Abhd16a (Phosphatidylserine lipase ABHD16A) in Mus musculus

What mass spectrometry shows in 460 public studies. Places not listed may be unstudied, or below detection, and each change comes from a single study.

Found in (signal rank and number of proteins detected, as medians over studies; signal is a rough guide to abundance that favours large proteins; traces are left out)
- induced regulatory T cells: #470 of 3800 (1 study)
- colon (Mus musculus with Citrobacter rodentium): #620 of 4700 (1 study)
- MII oocytes: #670 of 5200 (2 studies, 580 to 760)
- gonadal white adipocytes: #900 of 7600 (1 study)
- late 2-cell embryo: #780 of 5200 (2 studies, 680 to 880)
- cortex: #740 of 4200 (3 studies, 720 to 1700)
- late 1-cell embryo: #830 of 5200 (2 studies, 750 to 900)
- cardiomyocytes: #1000 of 5500 (3 studies, 630 to 1600)
- thoracic aorta: #1200 of 7900 (1 study)
- pancreatic islets: #1300 of 7200 (4 studies, 1000 to 2400)
- heart left ventricle: #1200 of 5000 (3 studies, 1000 to 1400)
- NSC-34 cells: #1400 of 6300 (1 study)
- gastric epithelial cells: #1100 of 4400 (1 study)
- cerebellum: #1000 of 3600 (11 studies, middle half 900 to 1300)
- dorsal root ganglion: #1500 of 7900 (3 studies, 1400 to 1700)
- fibroblasts: #1600 of 7900 (1 study)
- alveolar type 2 cells: #1100 of 3700 (1 study)
- gastrocnemius muscle: #1000 of 3400 (5 studies, 890 to 1300)
- liver-recruited macrophages: #1200 of 4600 (1 study)
- cortical astrocytes: #1500 of 6500 (1 study)
- thalamus: #1700 of 8800 (1 study)
- liver endothelial cells: #1200 of 4100 (1 study)
- hippocampal neurons: #1600 of 7300 (2 studies, 1100 to 2100)
- kidney glomerulus: #1800 of 8800 (1 study)
- liver sinusoidal endothelial cells: #1500 of 6500 (1 study)
- cerebral microvessels: #920 of 2300 (1 study)
- forebrain: #1700 of 7600 (1 study)
- kidney tubules: #1600 of 6100 (2 studies, 530 to 2700)
- MIN6 cells: #1600 of 5600 (2 studies, 1400 to 1700)
- prefrontal cortex: #1600 of 5600 (4 studies, 1400 to 1700)
- brain endothelial cells: #1500 of 4900 (4 studies, 1300 to 2100)
- epididymal white adipose tissue: #1700 of 6200 (3 studies, 1700 to 2400)
- reticulocytes: #1100 of 2700 (1 study)
- triceps brachii muscle: #1000 of 2000 (1 study)
- lung tumor: #1700 of 5500 (1 study)
- adipose tissue: #1900 of 6500 (1 study)
- cerebral cortex: #1700 of 5600 (12 studies, middle half 1300 to 2000)
- neural retina: #1800 of 6200 (2 studies, 1700 to 2000)
- glomeruli: #2300 of 9700 (1 study)
- quadriceps muscle: #1300 of 3100 (3 studies, 930 to 1900)
- subcutaneous adipose tissue: #1900 of 6200 (2 studies, 1500 to 2200)
- lung: #1900 of 6300 (14 studies, middle half 1600 to 2300)
- gonadal adipose tissue: #1900 of 6400 (1 study)
- retina: #1600 of 4500 (9 studies, middle half 1300 to 2300)
- brain: #1800 of 5800 (35 studies, middle half 1400 to 2100)
- hypothalamus: #1900 of 6300 (5 studies)
- cardiac outflow tract: #1900 of 6200 (1 study)
- soleus muscle: #1700 of 4900 (4 studies, 1500 to 2300)
- colon epithelium (Mus musculus with Citrobacter rodentium): #1900 of 6300 (1 study)
- right atrium: #1800 of 5500 (2 studies, 1000 to 2600)
- sperm: #1600 of 4200 (3 studies, 640 to 1700)
- superior mesenteric artery: #1200 of 2400 (1 study)
- glomerular endothelial cells: #1600 of 4000 (1 study)
- colon epithelial cells: #1900 of 5800 (4 studies, 1700 to 2800)
- corpus callosum: #1800 of 5100 (2 studies, 1600 to 2000)
- GT1-7 cells: #1500 of 3700 (1 study)
- hippocampus: #1800 of 4800 (33 studies, middle half 1400 to 2100)
- splenic red pulp macrophages: #2100 of 6400 (1 study)
- left atrium: #1900 of 5300 (2 studies, 1000 to 2700)
- cecal submucosal edema: #1200 of 2100 (1 study)
- oocytes: #1600 of 3600 (2 studies, 1400 to 1800)
- ventral tegmental area: #1500 of 3200 (1 study)
- circle of Willis: #1700 of 4000 (1 study)
- proximal colon: #2100 of 5900 (1 study)
- kidney: #2100 of 5800 (19 studies, middle half 1400 to 2400)
- spinal cord macrophages: #2500 of 8400 (1 study)
- intestinal epithelial cells: #2400 of 7300 (1 study)
- visceral adipose tissue: #2200 of 6300 (2 studies, 1700 to 2700)
- podocytes: #2100 of 5500 (2 studies, 1300 to 2800)
- pericytes: #2000 of 5000 (1 study)
- mesangial cells: #1600 of 3500 (1 study)
- heart: #1900 of 4500 (20 studies, middle half 1600 to 2100)
- distal colon: #2200 of 6000 (1 study)
- skeletal muscle fibers: #1200 of 1800 (1 study)
- striatum: #2100 of 5700 (7 studies, 1400 to 2500)
- subcutaneous white adipose tissue: #2200 of 6100 (3 studies, 1500 to 2300)
- intestinal crypts: #1700 of 3800 (2 studies, 1700 to 1800)
- N9 microglia: #2300 of 6300 (1 study)
- peritoneal mast cells: #1900 of 4700 (1 study)
- nucleus accumbens: #2100 of 5400 (1 study)
- midbrain: #2000 of 5100 (1 study)
- spleen: #2600 of 7800 (8 studies, middle half 2400 to 3000)
- round spermatids: #2300 of 6100 (2 studies, 2200 to 2300)
- thymus: #2600 of 7800 (3 studies, 2300 to 3300)
- skeletal muscle: #1800 of 3700 (10 studies, middle half 1200 to 2300)
- diaphragm: #2300 of 6100 (1 study)
- right ventricle: #2100 of 4900 (3 studies, 1100 to 3200)
- aortic root: #1500 of 2400 (1 study)
- left ventricle: #2100 of 4900 (4 studies, 1100 to 3400)
- Purkinje cells: #1500 of 2600 (1 study)
- brown adipose tissue: #2000 of 4700 (8 studies, middle half 1600 to 2300)
- forebrain excitatory neurons: #2000 of 4700 (1 study)
- ileum: #2300 of 6100 (1 study)
- hepatocytes: #2500 of 7100 (2 studies, 2100 to 3000)
- cortical thymic epithelial cells: #1600 of 2900 (1 study)
- stomach: #2700 of 7700 (3 studies, 2300 to 3100)
- submandibular gland: #1900 of 3900 (1 study)
- colon: #2600 of 7500 (5 studies, 2100 to 2900)
- olfactory bulb: #1800 of 3600 (3 studies, 1200 to 2000)
- testis: #2600 of 7200 (5 studies, 67 to 3000)
- sciatic nerve: #2600 of 7000 (3 studies, 2600 to 2800)
- J774A.1 cells: #2400 of 5900 (1 study)
- activated CD4+ T cells: #2100 of 4400 (1 study)
- tibialis anterior muscle: #1700 of 3000 (1 study)
- brainstem: #2200 of 5000 (2 studies, 2100 to 2300)
- spinal cord: #1800 of 3300 (3 studies, 1200 to 1900)
- blood basophils: #1900 of 3700 (1 study)
- glomerulus: #2300 of 5100 (4 studies, 2100 to 2500)
- peritoneal macrophages: #2600 of 6800 (1 study)
- liver: #2400 of 5600 (55 studies, middle half 2100 to 2700)
- dentate gyrus: #2200 of 4700 (1 study)
- lymph node fibroblastic reticular cells: #1700 of 2800 (1 study)
- primary neurons: #3200 of 9200 (1 study)
- hepatoma cells: #3100 of 8600 (1 study)
- fetal liver HSPCs: #1900 of 3300 (1 study)
- cortical neurons: #2700 of 6000 (5 studies, 1400 to 3300)
- naive CD4+ T cells: #2200 of 4200 (2 studies, 2000 to 2500)
- ML-1 cells: #2900 of 7000 (1 study)
- NIH-3T3 cells: #2600 of 5500 (2 studies, 1600 to 3600)
- oocytes and preimplantation embryos: #1800 of 2600 (1 study)
- macrophages: #2600 of 5500 (2 studies, 2100 to 3000)
- Y1 cells: #2000 of 3400 (1 study)
- osteoclasts: #2000 of 3400 (1 study)
- frontal cortex: #2600 of 5400 (2 studies, 2200 to 3000)
- cultured hippocampal neurons: #2300 of 4400 (1 study)
- pancreatic cancer organoids: #2500 of 5100 (1 study)
- astrocytes: #2900 of 6800 (2 studies, 2400 to 3400)
- sublingual gland: #2200 of 3900 (1 study)
- ovary: #3000 of 6900 (2 studies, 2500 to 3500)
- bone marrow: #3200 of 7600 (2 studies, 3100 to 3300)
- aorta: #2400 of 4400 (3 studies, 1200 to 2500)
- full-grown oocytes: #2100 of 3400 (1 study)
- Neuro-2a cells: #3100 of 6900 (3 studies, 750 to 3300)
- paw skin: #3100 of 6900 (2 studies, 3000 to 3200)
- Hepa 1-6 cells: #3300 of 7800 (1 study)
- dentate gyrus granule cell layer: #2300 of 3700 (1 study)
- bone marrow-derived macrophages: #3000 of 6200 (7 studies, 2400 to 3800)
- calvarial osteoblasts: #2700 of 4800 (1 study)
- peritoneal exudate cells: #2600 of 4700 (1 study)
- KP-1 cells: #2300 of 3600 (1 study)
- bone marrow inflammatory monocytes: #3200 of 6700 (1 study)
- primary myoblasts: #3000 of 6000 (1 study)
- microglia: #3100 of 6100 (8 studies, middle half 2300 to 3700)
- E0771 cells: #3100 of 6000 (1 study)
- lung fibroblasts: #3300 of 7100 (1 study)
- spermatocytes: #3300 of 7000 (1 study)
- skin fibroblasts: #2900 of 5400 (1 study)
- mixed forebrain culture: #2300 of 3300 (1 study)
- CD8+ T cells: #3300 of 6700 (5 studies, 1900 to 4000)
- cultured microglia: #3400 of 7000 (1 study)
- tenocytes: #3200 of 6200 (1 study)
- embryonic fibroblasts: #3400 of 6800 (13 studies, middle half 2300 to 3800)
- Ba/F3 cells: #3100 of 5700 (1 study)
- hippocampal CA pyramidal cell layer: #2500 of 3800 (1 study)
- IMG microglial cells: #3600 of 7700 (2 studies, 3200 to 4100)
- Th2 cells: #3600 of 7200 (1 study)
- intestine: #3700 of 7600 (3 studies, 1600 to 4200)
- large intestine: #3600 of 7300 (1 study)
- bEnd.3 cells: #3100 of 5300 (2 studies, 2700 to 3500)
- mast cells: #3600 of 6600 (1 study)
- spermatogonia: #3700 of 7300 (1 study)
- T-cell blasts: #2900 of 4100 (1 study)
- spinal cord stem cell cultures: #3100 of 4900 (1 study)
- C2C12 cells: #3800 of 7200 (1 study)
- small intestine epithelium: #3100 of 4900 (1 study)
- pancreas: #3900 of 7400 (2 studies, 3600 to 4200)
- RAW264.7 cells: #3300 of 5300 (3 studies, 2700 to 3300)
- T cells: #3800 of 6800 (2 studies, 3300 to 4300)
- pancreatic epithelial cells: #3300 of 5400 (1 study)
- BV-2 cells: #3900 of 7100 (2 studies, 3700 to 4000)
- cancer-associated fibroblasts: #3400 of 5500 (1 study)
- CD4+ T cells: #3900 of 7100 (2 studies, 3600 to 4200)
- B16-F10 cells: #4000 of 7400 (1 study)
- preosteoclasts: #3500 of 5600 (1 study)
- immortalized macrophages: #3300 of 4900 (1 study)
- blood myeloid cells: #3700 of 6000 (1 study)
- small intestine: #4000 of 6900 (1 study)
- embryonic stem cells: #4200 of 7700 (2 studies, 3800 to 4600)
- γδT17 cells: #3800 of 6100 (1 study)
- forearm bone: #4000 of 6400 (1 study)
- cytotoxic T cells: #4100 of 6600 (3 studies, 3400 to 4200)
- blood progenitor cells: #4600 of 8300 (1 study)
- MutuDC cells: #4100 of 6400 (1 study)
- immortalized bone marrow-derived macrophages: #4100 of 6300 (1 study)
- lymph node T cells: #4600 of 7000 (1 study)
- somites: #4900 of 7500 (1 study)
- anterior presomitic mesoderm: #5000 of 7500 (1 study)
- posterior presomitic mesoderm: #5100 of 7400 (1 study)

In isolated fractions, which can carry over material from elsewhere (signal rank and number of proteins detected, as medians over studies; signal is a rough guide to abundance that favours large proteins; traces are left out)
- spleen, integral membranes: #350 of 2200 (1 study)
- lung, integral membranes: #350 of 2200 (1 study)
- brain and spinal cord, myelin: #520 of 4400 (1 study)
- skeletal muscle, integral membranes: #260 of 1100 (1 study)
- urinary bladder, integral membranes: #370 of 1800 (1 study)
- kidney, integral membranes: #370 of 1700 (1 study)
- adipocytes, extracellular vesicles: #390 of 1800 (1 study)
- forebrain, integral membranes: #410 of 1900 (1 study)
- intestine, integral membranes: #440 of 1900 (1 study)
- hippocampus, autophagic vesicles: #440 of 1800 (1 study)
- cerebellum, synaptic membranes: #690 of 3000 (1 study)
- brain, membranes: #800 of 3900 (3 studies, 700 to 850)
- cerebral cortex, synaptoneurosomes: #1200 of 8600 (1 study)
- brown adipose tissue, mitochondria: #890 of 4300 (1 study)
- bone marrow, membranes: #1300 of 8500 (1 study)
- gastrocnemius muscle, soluble fraction: #1000 of 4300 (1 study)
- retina, membranes: #1000 of 4200 (1 study)
- heart, membranes: #1100 of 4900 (1 study)
- lung, extracellular vesicles: #1100 of 3600 (1 study)
- striatum, synaptosomes: #1600 of 7800 (1 study)
- gonadal white adipocytes, culture medium: #1600 of 6900 (1 study)
- hippocampus, synaptosomes: #1400 of 5000 (3 studies, 890 to 1900)
- cerebral cortex, synaptosomes: #1700 of 6400 (2 studies, 1300 to 2000)
- mesothelial cells, membranes: #1600 of 6000 (1 study)
- heart left ventricle, soluble fraction: #1600 of 5500 (1 study)
- brain microvessels, microvascular fragments: #2700 of 9100 (1 study)

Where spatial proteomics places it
- endoplasmic reticulum: cortical neurons, primary neurons
- endoplasmic reticulum and golgi apparatus: E14TG2a cells

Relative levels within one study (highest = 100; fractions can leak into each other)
- right atrium 100, left atrium 82, right ventricle 45, left ventricle 36
- kidney 100, lung 76, thymus 14, spleen 11
- MII oocytes 100, late 2-cell embryo 92, 4-cell embryo 86, late 1-cell embryo 83, down to blastocyst 31
- brain 100, kidney 68, liver 53
- brain 100, gonadal adipose tissue 84, skeletal muscle 69, lung 65, down to liver 28
- dorsal root ganglion 100, dorsal spinal cord 87, sciatic nerve 44, paw skin 38
- cerebellum 100, tectum 49, olfactory bulb 48, striatum 47, down to hippocampus 32

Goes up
- Compound 27 Elovl1 inhibitor (5 days) vs vehicle [cytoplasmic fraction of bone marrow cells from INR leukemic mice co-cultured with bone marrow endothelial cells]: 1.8x (n=3)
- Compound 27 Elovl1 inhibitor (7 days) vs vehicle [membrane fraction of bone marrow cells from INR leukemic mice co-cultured with bone marrow endothelial cells]: 1.6x (n=3)
- 4 weeks vs 1 week of age [brain of C57BL/6J mice]: 2.4x (n=9)
- CD3/CD28 activation for 24 h vs non-stimulated, empty vector [primary CD4+ T cells from mice transduced with an empty vector]: 1.6x (n=4)
- CD3/CD28 activation for 48 h vs non-stimulated, empty vector [primary CD4+ T cells from mice transduced with an empty vector]: 1.8x (n=4)
- Ant2 knockout vs wild type [CD8 T cells from spleen of mice]: quantified only in Ant2 knockout (n=5)
- Ctu1 knockout vs control, both with 50 nM rapamycin [mouse EPP2 pancreatic cancer cells with doxycycline-induced Cas9]: 1.5x (n=5)
- Elp3 knockout vs control, both with 50 nM rapamycin [mouse EPP2 pancreatic cancer cells with doxycycline-induced Cas9]: 1.6x (n=5)
- cardiac-specific Cox10 knockout vs wild type [heart of young mice]: 1.4x (n=5)
- Rbm20-R636Q homozygous (DCM) vs wild type, both given PBS [hearts of mice]: 1.4x (n=4)
- Rbm20 R636Q knock-in vs wild type [NP-40 soluble fraction of left ventricles of 14-17 week old mice]: 1.5x (n=6)
- hepatocyte-specific Atg7 knockout vs control [cytoplasmic fraction of livers from 3-month-old C57BL/6 mice]: 2x
- hepatocyte Atg7 knockout with p62 S351A vs control [cytoplasmic fraction of livers from 3-month-old C57BL/6 mice]: 1.8x
- poly(I:C) (10 µg/ml, 24 h) vs untrained [macrophages differentiated in culture from mouse Hoxb8 progenitors with M-CSF]: 1.7x (n=4)
- tirapazamine-resistant subline (kept in 5 µM tirapazamine) vs parental line [mouse MH22a hepatoma cells]: 1.7x (n=3)
- postnatal day 15 vs day 10 [oocytes isolated from mouse ovaries]: 2x (n=6)
- zygotene vs leptotene spermatocytes [sorted male germ cells from mouse testis]: 2.1x (n=3)
- R6/2 vs non-carrier, both with astrocyte-targeted ZFP [striatum of mice]: 4.1x (n=3)
- high-fat diet vs control diet [subcutaneous white adipose tissue of adult male C57BL/6 mice]: 1.8x (n=6)
- high-fat diet in low responders vs control diet [subcutaneous white adipose tissue of adult male C57BL/6 mice]: 1.7x (n=5)

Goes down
- activated vs naive [primary B cells from mouse lymph nodes]: 2.4x (n=3)
- TLR9 ligand added vs none, in Rock1 knockout B cells stimulated with anti-IgM and anti-CD40 [splenic CD23+ B cells from mice, purified and stimulated in vitro]: 1.3x (n=4)
- anti-CD40 (40 h) vs naive [B cells purified from lymph nodes of adult C57BL/6 mice]: 1.9x (n=3)
- anti-CD40 + IL-4 (40 h) vs naive [B cells purified from lymph nodes of adult C57BL/6 mice]: 2.1x (n=3)
- anti-IgM (40 h) vs naive [B cells purified from lymph nodes of adult C57BL/6 mice]: 8.3x (n=3)
- anti-IgM + anti-CD40 (40 h) vs naive [B cells purified from lymph nodes of adult C57BL/6 mice]: quantified only in naive (n=3); this study has 2 more such comparisons
- aged vs postnatal day 25 [brain of mice]: 3.5x (n=3)
- CD3/CD28 stimulation for 48 h vs not stimulated, Foxk1 knockout [CD8+ T cells from wild-type mice]: 2.9x (n=4)
- COX10 knockout vs wild type [gastrocnemius muscle of adult male mice]: 1.6x (n=3)
- 48 h vs 0 h [mouse embryonic stem cell-derived gastruloids]: quantified only in 0 h (n=3)
- medium from Atg7 knockout adipocytes vs medium from wild type adipocytes, both on high-fat diet [medium conditioned for 24 h by gonadal white adipose tissue adipocytes from high-fat-diet-fed mice]: 1.7x (n=4)
- osmotic stress (sucrose 450 mosm/L, 24 h) vs control medium, both Bpgm knockdown [mouse embryonic fibroblast (MEF) cells]: 2x (n=5)
- smooth muscle-specific LRP1 knockout vs wild type [superior mesenteric artery of 14-week-old mice]: 1.9x (n=4)

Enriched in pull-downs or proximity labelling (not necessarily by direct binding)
- 10 µM sterculic acid vs vehicle, both after 100 ng/mL LPS for 24 h [streptavidin pull-downs of biotin-tetrazine clicked proteins from mouse DC2.4 dendritic cells]: quantified only in sterculic acid + LPS (n=3)
- hydroxylamine-treated vs no-hydroxylamine control, untreated cells [acyl-biotin exchange pull-downs from immortalized mouse bone marrow-derived macrophages]: quantified only in untreated HA+ (n=3)
- hydroxylamine-treated vs no-hydroxylamine control, LPS-stimulated cells [acyl-biotin exchange pull-downs from immortalized mouse bone marrow-derived macrophages]: quantified only in LPS HA+ (n=3)
- BMAL1 pull-down vs IgG, nucleoplasmic fraction at ZT8 [pull-downs from nucleoplasmic fractions of livers of wild-type mice vs pull-downs from pooled nucleoplasmic and nucleolar fractions of livers of wild-type mice]: quantified only in BMAL1 NP ZT8 (n=4)
- BMAL1 pull-down vs IgG, nucleolar fraction at ZT8 [pull-downs from nucleolar fractions of livers of wild-type mice vs pull-downs from pooled nucleoplasmic and nucleolar fractions of livers of wild-type mice]: quantified only in BMAL1 NO ZT8 (n=4)

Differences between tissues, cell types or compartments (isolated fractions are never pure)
- brain capillary fraction vs whole brain lysate [Mus musculus]: 2x higher (n=4)
- cerebellum vs hippocampus, males [Mus musculus synaptic membranes]: 2x higher (n=4)
- cerebellum vs frontal cortex [Mus musculus]: 2.2x higher (n=8)
- kidney vs brain [Mus musculus]: 1.5x lower (n=2)
- left atrium vs left ventricle [heart tissue of mice]: 2.2x higher (n=3)
- liver vs brain [Mus musculus]: 1.7x lower (n=2)
- liver vs brain [Mus musculus]: 1.9x lower (n=2)
- lung vs kidney [Mus musculus]: 1.5x lower (n=3)
- lung vs liver, ZT7 [Mus musculus nuclear extract]: 2.4x higher (n=3)
- sorted mast cells vs total peritoneal exudate cells [Mus musculus]: 2.2x higher (n=6)
- right atrium vs right ventricle [heart tissue of mice]: 2.1x higher (n=3)
- exosomes vs parental cell lysate [Mus musculus T-cell blasts]: 2.4x higher (n=3)
- TIS vs parental cell lysate [Mus musculus T-cell blasts]: 3.9x higher (n=3)